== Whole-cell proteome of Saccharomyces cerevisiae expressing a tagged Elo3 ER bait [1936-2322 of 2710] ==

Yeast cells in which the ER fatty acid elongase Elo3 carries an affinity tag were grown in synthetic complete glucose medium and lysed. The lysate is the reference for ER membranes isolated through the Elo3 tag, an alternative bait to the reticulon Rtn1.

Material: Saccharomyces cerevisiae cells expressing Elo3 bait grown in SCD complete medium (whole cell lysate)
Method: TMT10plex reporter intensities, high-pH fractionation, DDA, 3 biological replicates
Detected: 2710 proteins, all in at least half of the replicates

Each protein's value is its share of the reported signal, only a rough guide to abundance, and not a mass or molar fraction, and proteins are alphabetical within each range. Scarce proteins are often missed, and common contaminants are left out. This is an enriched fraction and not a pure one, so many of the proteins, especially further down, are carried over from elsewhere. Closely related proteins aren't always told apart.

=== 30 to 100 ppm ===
Symbol	Name	Usual location
ABZ1	Aminodeoxychorismate synthase	cytoplasm
AEP2	ATPase expression protein 2, mitochondrial	mitochondrion
AGP2	General amino acid permease AGP2	membrane
AIF1	Apoptosis-inducing factor 1	mitochondrion and nucleus
AIM18	Altered inheritance of mitochondria protein 18, mitochondrial	mitochondrion
AIM44	Altered inheritance of mitochondria protein 44	bud neck
AIM6	Altered inheritance of mitochondria protein 6	
AKR2	Probable palmitoyltransferase AKR2	membrane
ALG13	UDP-N-acetylglucosamine transferase subunit ALG13	endoplasmic reticulum
ALY2	Arrestin-related trafficking adapter 3	cytoplasm
APL1	AP-2 complex subunit beta	cell membrane and membrane
APS2	AP-2 complex subunit sigma	cell membrane and membrane
ARP6	Actin-like protein ARP6	cytoplasm and nucleus
ASI3	Probable ERAD-associated E3 ubiquitin-protein ligase ASI1	nucleus
ATE1	Arginyl-tRNA--protein transferase 1	cytoplasm
ATF1	Alcohol O-acetyltransferase 1	lipid droplet and endoplasmic reticulum
ATG11	Autophagy-related protein 11	preautophagosomal structure membrane and vacuole
ATG17	Autophagy-related protein 17	cytoplasm and preautophagosomal structure membrane
ATG26	Sterol 3-beta-glucosyltransferase	cytoplasm and membrane
ATG8	Autophagy-related protein 8	cytoplasmic vesicle and cvt vesicle membrane
ATP17	ATP synthase subunit f, mitochondrial	mitochondrion
ATP5	ATP synthase subunit 5, mitochondrial	mitochondrion
AXL2	Axial budding pattern protein 2	cell membrane
BCK1	Serine/threonine-protein kinase BCK1/SLK1/SSP31	cytoplasm
BEM4	GTPase-GDP dissociation stimulator BEM4	nucleus and cytoplasm
BIM1	Protein BIM1	cytoplasm and cytoskeleton
BMT6	25S rRNA (uridine(2843)-N(3))-methyltransferase	cytoplasm and nucleus
BPL1	Biotin--protein ligase	cytoplasm
BRF1	Transcription factor IIIB 70 kDa subunit	nucleus
BRN1	Condensin complex subunit 2	nucleus and cytoplasm
BUD2	Inhibitory regulator protein BUD2/CLA2	
BUD21	U3 small nucleolar RNA-associated protein 16	nucleus and nucleolus
BUD22	Bud site selection protein 22	nucleus
BUD4	Bud site selection protein 4	bud neck
CAF120	CCR4-NOT transcriptional complex subunit CAF120	cytoplasm and nucleus
CAK1	Serine/threonine-protein kinase CAK1	
CAP1	F-actin-capping protein subunit alpha	cytoplasm and cytoskeleton
CAP2	F-actin-capping protein subunit beta	cytoplasm and cytoskeleton
CBK1	Serine/threonine-protein kinase CBK1	
CCH1	Calcium-channel protein CCH1	cell membrane
CCS1	Superoxide dismutase 1 copper chaperone	cytoplasm and mitochondrion
CDC11	Cell division control protein 11	membrane and bud neck
CDC16	Anaphase-promoting complex subunit CDC16	nucleus
CDC27	Anaphase-promoting complex subunit CDC27	cytoplasm and nucleus
CDC45	Cell division control protein 45	nucleus
CIS3	Cell wall mannoprotein CIS3	secreted and cell wall
CLF1	Pre-mRNA-splicing factor CLF1	nucleus
COG1	Conserved oligomeric Golgi complex subunit 1	Golgi
COG4	Conserved oligomeric Golgi complex subunit 4	Golgi
COX20	Cytochrome c oxidase assembly protein COX20, mitochondrial	mitochondrion
COX9	Cytochrome c oxidase subunit 9, mitochondrial	mitochondrion
CPD1	2',3'-cyclic-nucleotide 3'-phosphodiesterase	Golgi
CPR4	Peptidyl-prolyl cis-trans isomerase CPR4	membrane
CRM2	Homeostatic regulator of DAG	vacuole and mitochondrion
CSC1	Calcium permeable stress-gated cation channel 1	membrane
CSG2	Mannosyl phosphorylinositol ceramide synthase regulatory protein CSG2	endoplasmic reticulum
CST6	ATF/CREB activator 2	nucleus
CTK3	CTD kinase subunit gamma	nucleus and nucleolus
CYT1	Cytochrome c1, heme protein, mitochondrial	mitochondrion
CYT2	Holocytochrome-c1 synthase	mitochondrion
DAD3	DASH complex subunit DAD3	nucleus and cytoplasm
DAL81	Transcriptional activator protein DAL81	nucleus
DCK1	DOCK-like protein 1	cytoplasm and mitochondrion
DDI1	DNA damage-inducible protein 1	cytoplasm and cell membrane
DEP1	Transcriptional regulatory protein DEP1	cytoplasm and nucleus
DFR1	Dihydrofolate reductase	
DLD2	D-2-hydroxyglutarate--pyruvate transhydrogenase DLD2	mitochondrion
DNA2	DNA replication ATP-dependent helicase/nuclease DNA2	nucleus and chromosome
DOT1	Histone-lysine N-methyltransferase, H3 lysine-79 specific	nucleus
DPH2	2-(3-amino-3-carboxypropyl)histidine synthase subunit 2	cytoplasm
DPH6	Diphthine--ammonia ligase	cytoplasm
DSL1	Protein transport protein DSL1	endoplasmic reticulum
DUN1	DNA damage response protein kinase DUN1	nucleus
EAF1	Chromatin modification-related protein EAF1	nucleus
ECM30	Protein ECM30	cytoplasm
ENT5	Epsin-5	cytoplasm and endosome membrane
ENV10	SRP-independent targeting protein 2	endoplasmic reticulum
ERP1	Protein ERP1	endoplasmic reticulum
ERV1	Mitochondrial FAD-linked sulfhydryl oxidase ERV1	mitochondrion
FAA3	Long-chain-fatty-acid--CoA ligase 3	cell membrane
FAR3	Factor arrest protein 3	endoplasmic reticulum
FAU1	5-formyltetrahydrofolate cyclo-ligase	mitochondrion
FET4	Low-affinity Fe(2+) transport protein	membrane
FIP1	Pre-mRNA polyadenylation factor FIP1	nucleus
FMP40	Protein adenylyltransferase SelO, mitochondrial	mitochondrion
FOB1	DNA replication fork-blocking protein FOB1	nucleus and nucleolus
FTH1	Iron transporter FTH1	vacuole
FZO1	Mitofusin FZO1	mitochondrion
GCY1	Glycerol 2-dehydrogenase (NADP(+))	cytoplasm
GDI1	Rab GDP-dissociation inhibitor	cytoplasm
GIS1	Transcriptional activator/repressor GIS1	nucleus
GND2	6-phosphogluconate dehydrogenase, decarboxylating 2	
GOS1	Golgi SNAP receptor complex member 1	Golgi
GPR1	G protein-coupled receptor GPR1	cell membrane
GRH1	GRASP65 homolog protein 1	cytoplasm and Golgi
GRX2	Glutaredoxin-2	cytoplasm and mitochondrion
GRX3	Monothiol glutaredoxin-3	
GYP7	GTPase-activating protein GYP7	cytoplasm
HAA1	Transcriptional activator HAA1	nucleus
HBT1	Protein HBT1	cytoplasm
HEM14	Protoporphyrinogen oxidase	mitochondrion
HEM4	Uroporphyrinogen-III synthase	
HIP1	Histidine permease	membrane
HOS4	Protein HOS4	
HSE1	Class E vacuolar protein-sorting machinery protein HSE1	endosome membrane
HSL1	Probable serine/threonine-protein kinase HSL1	bud neck
HXT2	High-affinity glucose transporter HXT2	membrane
ICP55	Intermediate cleaving peptidase 55	nucleus and mitochondrion
IDS2	IME2-dependent-signaling protein	
IMO32	Probable alcohol acetyltransferase	mitochondrion
INA22	Inner membrane assembly complex subunit 22	mitochondrion
INM1	Inositol monophosphatase 1	cytoplasm and nucleus
IRE1	Serine/threonine-protein kinase/endoribonuclease IRE1	endoplasmic reticulum
IST1	Vacuolar protein sorting-associated protein IST1	cytoplasm and endosome
ISY1	Pre-mRNA-splicing factor ISY1	cytoplasm and nucleus
ITR1	Myo-inositol transporter 1	cell membrane
ITR2	Myo-inositol transporter 2	cell membrane
JSN1	Protein JSN1	
KAP114	Importin subunit beta-5	cytoplasm and nucleus
KAP120	Importin beta-like protein KAP120	cytoplasm and nucleus
KAP122	Importin beta-like protein KAP122	nucleus
KEX2	Kexin	Golgi
KIP2	Kinesin-like protein KIP2	cytoplasm and cytoskeleton
KKQ8	Probable serine/threonine-protein kinase KKQ8	cytoplasm
KRE6	Beta-glucan synthesis-associated protein KRE6	Golgi
KTD1	Protein-toxin resistance protein KTD1	vacuole and Golgi
KTI12	Protein KTI12	cytoplasm and nucleus
LDB19	Protein LDB19	cytoplasm and Golgi
LDH1	Lipid droplet hydrolase 1	lipid droplet
LIP5	Lipoyl synthase, mitochondrial	mitochondrion
LOA1	Lysophosphatidic acid:oleoyl-CoA acyltransferase 1	lipid droplet and endoplasmic reticulum
LRG1	Rho-GTPase-activating protein LRG1	cytoplasm and bud
LRO1	Phospholipid:diacylglycerol acyltransferase	endoplasmic reticulum and nucleus
LSM12	Protein LSM12	cytoplasm and nucleus
LSO2	Protein LSO2	nucleus and cytoplasm
LST4	Protein LST4	
LYS1	Saccharopine dehydrogenase [NAD(+), L-lysine-forming]	peroxisome
LYS20	Homocitrate synthase, cytosolic isozyme	cytoplasm
MCD1	Sister chromatid cohesion protein 1	nucleus and chromosome
MCM7	DNA replication licensing factor MCM7	cytoplasm and nucleus
MDL1	ATP-dependent permease MDL1, mitochondrial	mitochondrion
MED4	Mediator of RNA polymerase II transcription subunit 4	nucleus
MEF2	Ribosome-releasing factor 2, mitochondrial	mitochondrion
MET2	Homoserine O-acetyltransferase	cytoplasm
MEU1	S-methyl-5'-thioadenosine phosphorylase	cytoplasm and nucleus
MIC12	MICOS complex subunit MIC12	mitochondrion
MIC26	MICOS subunit MIC26	mitochondrion
MIL1	Probable lipase MIL1	Golgi and early endosome membrane
MIP1	DNA polymerase gamma	mitochondrion
MKS1	Negative regulator of RAS-cAMP pathway	nucleus
MLH1	DNA mismatch repair protein MLH1	nucleus
MNN10	Probable alpha-1,6-mannosyltransferase MNN10	endoplasmic reticulum and Golgi
MNS1	Endoplasmic reticulum mannosyl-oligosaccharide 1,2-alpha-mannosidase	endoplasmic reticulum
MRC1	Mediator of replication checkpoint protein 1	nucleus
MRH1	Protein MRH1	cell membrane and mitochondrion
MRPL22	Large ribosomal subunit protein uL22m	mitochondrion
MRPL23	Large ribosomal subunit protein uL13m	mitochondrion
MRPL24	Large ribosomal subunit protein bL28m	mitochondrion
MRPL31	Large ribosomal subunit protein mL60	mitochondrion
MRPL38	Large ribosomal subunit protein uL14m	mitochondrion
MRPL40	Large ribosomal subunit protein uL24m	mitochondrion
MRPS18	Small ribosomal subunit protein uS11m	mitochondrion
MRPS28	Small ribosomal subunit protein uS15m	mitochondrion
MRPS5	Small ribosomal subunit protein uS5m	mitochondrion
MRS1	Mitochondrial RNA-splicing protein MRS1	mitochondrion
MRX12	MIOREX complex component 12	mitochondrion
MSD1	Aspartate--tRNA ligase, mitochondrial	mitochondrion
MSH3	DNA mismatch repair protein MSH3	nucleus
MSP1	Outer mitochondrial transmembrane helix translocase	mitochondrion and peroxisome
MSY1	Tyrosine--tRNA ligase, mitochondrial	mitochondrion
MTC2	Maintenance of telomere capping protein 2	
MTC4	Maintenance of telomere capping protein 4	membrane and cytoplasm
MTC5	Maintenance of telomere capping protein 5	vacuole
MUD2	Splicing factor MUD2	
MUK1	Protein MUK1	cytoplasm
NAM2	Leucine--tRNA ligase, mitochondrial	mitochondrion
NAM9	Small ribosomal subunit protein uS4m	mitochondrion
NBP35	Cytosolic Fe-S cluster assembly factor NBP35	cytoplasm and nucleus
NCE102	Non-classical export protein 2	cell membrane
NCR1	NPC intracellular sterol transporter 1-related protein 1	vacuole
NHA1	Na(+)/H(+) antiporter	cell membrane
NNF1	Kinetochore-associated protein NNF1	nucleus and chromosome
NNR1	NAD(P)H-hydrate epimerase	cytoplasm and mitochondrion
NNR2	ATP-dependent (S)-NAD(P)H-hydrate dehydratase	cytoplasm
NUP100	Nucleoporin NUP100/NSP100	nucleus and nuclear pore complex
NYV1	Vacuolar v-SNARE NYV1	vacuole
OAC1	Mitochondrial oxaloacetate transport protein	mitochondrion
OCT1	Mitochondrial intermediate peptidase	mitochondrion
ODC2	Mitochondrial 2-oxodicarboxylate carrier 2	mitochondrion
OPT1	Oligopeptide transporter 1	cell membrane
OPY2	Protein OPY2	cell membrane and vacuole
ORC3	Origin recognition complex subunit 3	nucleus
ORC5	Origin recognition complex subunit 5	nucleus
OSW7	Outer spore wall protein 7	
PAM18	Mitochondrial import inner membrane translocase subunit TIM14	mitochondrion
PCP1	Rhomboid protein 1, mitochondrial	mitochondrion
PDC2	Protein PDC2	
PDC6	Pyruvate decarboxylase isozyme 3	cytoplasm
PDR15	ATP-dependent permease PDR15	membrane
PEP12	Syntaxin PEP12	membrane
PEP5	E3 ubiquitin-protein ligase PEP5	vacuole
PER33	Pore and endoplasmic reticulum protein of 33 kDa	endoplasmic reticulum and nucleus
PET117	Protein PET117, mitochondrial	mitochondrion
PET54	Protein PET54	mitochondrion
PEX22	Peroxisome assembly protein 22	peroxisome
PEX6	Peroxisomal ATPase PEX6	cytoplasm and cytosol
PHO87	Inorganic phosphate transporter PHO87	membrane
PIF1	ATP-dependent DNA helicase PIF1	nucleus and nucleolus
PKH1	Serine/threonine-protein kinase PKH1	
PLB1	Lysophospholipase 1	cell membrane
PLB2	Lysophospholipase 2	secreted and cell wall
PNS1	Protein PNS1	cell membrane
POA1	ADP-ribose 1''-phosphate phosphatase	
POL12	DNA polymerase alpha subunit B	nucleus
POL3	DNA polymerase delta catalytic subunit	nucleus
POM34	Nucleoporin POM34	nucleus and nuclear pore complex
PPM2	tRNA wybutosine-synthesizing protein 4	cytoplasm and mitochondrion
PPX1	Polyphosphatase	
PPZ2	Serine/threonine-protein phosphatase PP-Z2	
PRE1	Proteasome subunit beta type-4	cytoplasm and nucleus
PRI2	DNA primase large subunit	
PRK1	Actin-regulating kinase PRK1	cytoplasm and cytoskeleton
PRP22	Pre-mRNA-splicing factor ATP-dependent RNA helicase PRP22	nucleus
PRP39	Pre-mRNA-processing factor 39	nucleus
PRP42	U1 small nuclear ribonucleoprotein component PRP42	nucleus
PRS4	Ribose-phosphate pyrophosphokinase 4	cytoplasm
PSP1	Protein PSP1	cytoplasm and mitochondrion
PTC1	Protein phosphatase 2C homolog 1	peroxisome
QCR7	Cytochrome b-c1 complex subunit 7, mitochondrial	mitochondrion
QDR2	Quinidine resistance protein 2	cell membrane
RAD1	DNA repair protein RAD1	nucleus
RAD51	DNA repair protein RAD51	nucleus and chromosome
RAD52	DNA repair and recombination protein RAD52	nucleus
RAX1	Bud site selection protein RAX1	cell membrane and bud neck
RCF2	Respiratory supercomplex factor 2, mitochondrial	mitochondrion
RCO1	Transcriptional regulatory protein RCO1	nucleus
RDL2	Thiosulfate sulfurtransferase RDL2, mitochondrial	mitochondrion
REF2	RNA end formation protein 2	nucleus
REI1	Cytoplasmic 60S subunit biogenesis factor REI1	cytoplasm
RER2	Dehydrodolichyl diphosphate synthase complex subunit RER2	endoplasmic reticulum
RET3	Coatomer subunit zeta	cytoplasm and Golgi
RFA3	Replication factor A protein 3	nucleus
RGD1	RHO GTPase-activating protein RGD1	cytoplasm
RGP1	Guanine nucleotide exchange factor subunit RGP1	Golgi
RMD1	Sporulation protein RMD1	cytoplasm
RML2	Large ribosomal subunit protein uL2m	mitochondrion
RNA14	mRNA 3'-end-processing protein RNA14	nucleus and cytoplasm
RPC17	DNA-directed RNA polymerase III subunit RPC9	nucleus
RPD3	Histone deacetylase RPD3	cytoplasm and nucleus
RPL29	Large ribosomal subunit protein eL29	cytoplasm
RPL8B	Large ribosomal subunit protein eL8B	cytoplasm
RPN14	26S proteasome regulatory subunit RPN14	cytoplasm and nucleus
RRM3	ATP-dependent DNA helicase RRM3	nucleus and chromosome
RRP4	Exosome complex component RRP4	cytoplasm and nucleus
RSM18	Small ribosomal subunit protein bS18m	mitochondrion
RSM19	Small ribosomal subunit protein uS19m	mitochondrion
RTC1	Restriction of telomere capping protein 1	vacuole
RTC3	Restriction of telomere capping protein 3	cytoplasm and nucleus
RTC5	Restriction of telomere capping protein 5	cytoplasm
RTK1	Probable serine/threonine-protein kinase RTK1	
RTT106	Histone chaperone RTT106	nucleus and chromosome
RTT107	Regulator of Ty1 transposition protein 107	nucleus
SAC3	Nuclear mRNA export protein SAC3	nucleus
SAM3	S-adenosylmethionine permease SAM3	membrane and endoplasmic reticulum
SAM35	Sorting assembly machinery 35 kDa subunit	mitochondrion
SAM50	Sorting assembly machinery 50 kDa subunit	mitochondrion
SAN1	Protein SAN1	
SAP1	Protein SAP1	
SAP185	SIT4-associating protein SAP185	
SCC2	Sister chromatid cohesion protein 2	nucleus and chromosome
SCC4	MAU2 chromatid cohesion factor homolog	nucleus
SCJ1	DnaJ-related protein SCJ1	endoplasmic reticulum
SCP1	Transgelin	cytoplasm and cytoskeleton
SCW11	Probable family 17 glucosidase SCW11	secreted and cell wall
SDT1	Suppressor of disruption of TFIIS	
SEC10	Exocyst complex component SEC10	
SEC11	Signal peptidase complex catalytic subunit SEC11	endoplasmic reticulum
SEC39	Protein transport protein SEC39	endoplasmic reticulum
SEG2	Eisosome protein SEG2	cell membrane
SEN54	tRNA-splicing endonuclease subunit SEN54	nucleus and endomembrane system
SER3	D-3-phosphoglycerate dehydrogenase 1	
SFT2	Protein transport protein SFT2	Golgi
SGF73	SAGA complex subunit SGF73	nucleus and cytoplasm
SIP1	SNF1 protein kinase subunit beta-1	cytoplasm and vacuole
SIS2	Phosphopantothenoylcysteine decarboxylase subunit SIS2	nucleus and cytoplasm
SKG6	Protein SKG6	membrane
SLP1	Uncharacterized protein SLP1	endoplasmic reticulum
SLU7	Pre-mRNA-splicing factor SLU7	nucleus
SMC5	Structural maintenance of chromosomes protein 5	nucleus and chromosome
SNU13	13 kDa ribonucleoprotein-associated protein	nucleus and nucleolus
SNU66	66 kDa U4/U6.U5 small nuclear ribonucleoprotein component	nucleus
SOK2	Protein SOK2	nucleus
SPC3	Signal peptidase complex subunit 3	endoplasmic reticulum
SPC97	Spindle pole body component SPC97	nucleus and cytoplasm
SPP41	Protein SPP41	nucleus
SPT8	SAGA complex subunit SPT8	nucleus
SRC1	Inner nuclear membrane protein SRC1	nucleus
SSH4	Protein SSH4	vacuole and endosome membrane
SSK2	MAP kinase kinase kinase SSK2	
SSL1	General transcription and DNA repair factor IIH subunit SSL1	nucleus
SSO2	Protein SSO2	membrane
STB3	Protein STB3	cytoplasm
STB6	Protein STB6	
STE11	Serine/threonine-protein kinase STE11	
STE6	Alpha-factor-transporting ATPase	membrane
STR2	Cystathionine gamma-synthase	cytoplasm and nucleus
STU1	Protein STU1	nucleus and cytoplasm
SUA5	Threonylcarbamoyl-AMP synthase	cytoplasm and nucleus
SUC2	Invertase 2	cytoplasm and secreted
SUI1	Eukaryotic translation initiation factor eIF-1	
SWR1	Helicase SWR1	nucleus
SWT1	Transcriptional protein SWT1	nucleus
SYF2	Pre-mRNA-splicing factor SYF2	nucleus
TAD1	tRNA-specific adenosine deaminase 1	
TAF2	Transcription initiation factor TFIID subunit 2	nucleus
TAH11	Cell division cycle protein CDT1	cytoplasm and nucleus
TCD2	tRNA threonylcarbamoyladenosine dehydratase 2	mitochondrion
TDA3	Putative oxidoreductase TDA3	cytoplasm and late endosome
TFB2	General transcription and DNA repair factor IIH subunit TFB2	nucleus
TFC1	Transcription factor tau 95 kDa subunit	nucleus
THO1	Protein THO1	
TIM18	Mitochondrial import inner membrane translocase subunit TIM18	mitochondrion
TMA23	Protein TMA23	nucleus and nucleolus
TMC1	AN1-type zinc finger protein TMC1	nucleus
TMN3	Transmembrane 9 superfamily member 3	Golgi
TOF2	Topoisomerase 1-associated factor 2	nucleus
TOR2	Serine/threonine-protein kinase TOR2	cell membrane and vacuole
TOS7	Uncharacterized membrane protein TOS7	vacuole and cell membrane
TPO4	Polyamine transporter 4	cell membrane
TPT1	tRNA 2'-phosphotransferase	
TRE2	Putative zinc metalloprotease TRE2	membrane
TRI1	Protein TRI1	cytoplasm and nucleus
TRK1	High-affinity potassium transport protein	membrane
TRM13	tRNA:m(4)X modification enzyme TRM13	cytoplasm and nucleus
TRM82	tRNA (guanine-N(7)-)-methyltransferase non-catalytic subunit TRM82	nucleus
TRS120	Trafficking protein particle complex II-specific subunit 120	Golgi
TRS31	Trafficking protein particle complex subunit 31	Golgi and endoplasmic reticulum
TRX3	Thioredoxin-3, mitochondrial	mitochondrion
TVP38	Golgi apparatus membrane protein TVP38	Golgi
TWF1	Twinfilin-1	cytoplasm and cytoskeleton
TYW3	tRNA wybutosine-synthesizing protein 3	
UBP13	Ubiquitin carboxyl-terminal hydrolase 13	
ULP1	Ubiquitin-like-specific protease 1	
URB2	Nucleolar pre-ribosomal-associated protein 2	nucleus and nucleolus
URC2	Uracil catabolism protein 2	cytoplasm and nucleus
USA1	U1 SNP1-associating protein 1	endoplasmic reticulum
UTR1	NAD(+) kinase	
VAM3	Syntaxin VAM3	vacuole
VAM7	Vacuolar morphogenesis protein 7	vacuole
VBA1	Vacuolar basic amino acid transporter 1	vacuole
VIR1	Protein virilizer	cytoplasm and nucleus
VNX1	Low affinity vacuolar monovalent cation/H(+) antiporter	vacuole
VPS3	Vacuolar protein sorting-associated protein 3	cytoplasm
VPS52	Vacuolar protein sorting-associated protein 52	Golgi and endosome membrane
VPS8	Vacuolar protein sorting-associated protein 8	Golgi
VSB1	Vacuolar basic amino acid transporter VSB1	vacuole
VTC1	Vacuolar transporter chaperone complex subunit 1	vacuole and cytoplasm
WAR1	Weak acid resistance protein 1	nucleus
WSC2	Cell wall integrity and stress response component 2	cell membrane
YAP3	AP-1-like transcription factor YAP3	cytoplasm and nucleus
YBR197C	Uncharacterized protein YBR197C	
YBR225W	Uncharacterized protein YBR225W	
YCR023C	Major facilitator superfamily domain-containing protein YCR023C	membrane
YDR061W	Uncharacterized ABC transporter ATP-binding protein YDR061W	mitochondrion
YEH2	Sterol esterase 2	cell membrane
YGL082W	Uncharacterized protein YGL082W	cytoplasm and nucleus
YGL108C	Uncharacterized protein YGL108C	cytoplasm and cytosol
YGR026W	Uncharacterized membrane protein YGR026W	cell membrane
YHR202W	Uncharacterized protein YHR202W	vacuole
YIL077C	PUP1 protein homolog	mitochondrion
YJL055W	LOG family protein YJL055W	
YJL218W	Putative acetyltransferase YJL218W	
YLR287C	Uncharacterized protein YLR287C	cytoplasm
YLR345W	Putative 6-phosphofructo-2-kinase/fructose-2,6-bisphosphatase YLR345W	cytoplasm
YMC2	Carrier protein YMC2, mitochondrial	mitochondrion
YMR124W	Uncharacterized protein YMR124W	
YMR160W	Uncharacterized protein YMR160W	
YNL095C	Uncharacterized transporter YNL095C	membrane
YPL107W	UPF0651 protein YPL107W, mitochondrial	mitochondrion
YPR022C	Zinc finger protein YPR022C	cytoplasm and nucleus
YPR063C	Uncharacterized protein YPR063C	endoplasmic reticulum
YPR098C	Uncharacterized mitochondrial outer membrane protein YPR098C	mitochondrion
YPT32	GTP-binding protein YPT32/YPT11	Golgi
YSC83	UPF0744 protein YSC83	mitochondrion
ZAP1	Zinc-responsive transcriptional regulator ZAP1	nucleus
ZNG1	Zinc-regulated GTPase metalloprotein activator 1	
ZRG17	Protein ZRG17	endoplasmic reticulum